# Gallus gallus Nucleoporin 153 (NUP153)

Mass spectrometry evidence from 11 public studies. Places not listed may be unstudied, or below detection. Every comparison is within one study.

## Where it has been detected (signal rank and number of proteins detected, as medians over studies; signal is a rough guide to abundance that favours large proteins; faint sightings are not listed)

- bursa of Fabricius (Gallus gallus with Reticuloendotheliosis virus) [#230 of 5600 (1 study)]
- DT40 cells [#420 of 5100 (2 studies, 320 to 530)]
- midbrain [#660 of 5800 (1 study)]
- chondrogenic micromass culture [#970 of 5900 (1 study)]
- embryonic fibroblasts [#930 of 2300 (1 study)]
- brain [#2500 of 6300 (1 study)]
- liver [#2900 of 5300 (1 study)]

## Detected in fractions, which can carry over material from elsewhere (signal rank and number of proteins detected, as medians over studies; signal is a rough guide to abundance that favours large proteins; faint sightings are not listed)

- DT40 cells, chromatin [#160 of 4200 (1 study)]
- cultured cells, chromosome scaffold [#53 of 300 (1 study)]

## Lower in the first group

- day 15 vs day 1 of chondrogenic culture, in chondrogenic micromass cultures from chicken embryonic limb bud chondroprogenitor cells: 4.9-fold (n=3)
- day 6 vs day 1 of chondrogenic culture, in chondrogenic micromass cultures from chicken embryonic limb bud chondroprogenitor cells: 8.8-fold (n=3)

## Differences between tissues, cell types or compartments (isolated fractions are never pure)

- migrasomes (collagen) vs cell body, in Gallus gallus embryo cells: 3.6-fold lower (n=3)
- migrasomes (trypsin) vs cell body, in Gallus gallus embryo cells: 3.4-fold lower (n=2)

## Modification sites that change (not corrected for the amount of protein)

- S692 phosphorylation (A0A1D5PXQ1): cold storage at 16 °C for 1 day vs fresh, in chicken embryos (blastoderm): 1.8-fold lower (n=3)
- S692 phosphorylation (A0A1D5PXQ1): diapause (cold storage at 16 °C for about a week) vs fresh, in chicken embryos (blastoderm): 3.1-fold lower (n=3)
- S692 phosphorylation (A0A1D5PXQ1): 4 h incubation at 37.8 °C vs diapause, in chicken embryos (blastoderm): 2.4-fold higher (n=3)